# TG 18:2_18:2_22:1

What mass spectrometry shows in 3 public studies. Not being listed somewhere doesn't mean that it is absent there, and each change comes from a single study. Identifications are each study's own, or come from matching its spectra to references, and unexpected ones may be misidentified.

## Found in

ear skin (Mus musculus)  1 study
heart (Mus musculus)  1 study

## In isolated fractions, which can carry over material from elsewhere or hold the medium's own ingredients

blood plasma, lipoprotein fractions (Mus musculus)  1 study

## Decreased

Spade vs wild type at 10 weeks, in ear skin of mice at 10 weeks of age: 5.4-fold (n=3)